Ribonuclease H2 subunit A (RNASEH2A), Bos taurus

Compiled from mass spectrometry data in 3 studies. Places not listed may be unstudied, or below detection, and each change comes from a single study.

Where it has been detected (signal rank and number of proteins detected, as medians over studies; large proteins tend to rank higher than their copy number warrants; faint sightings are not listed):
- testis; rank 2500 of 4400 (1 study)
- granulosa cells; rank 2500 of 4100 (1 study)
- myoblasts; rank 3100 of 4800 (1 study)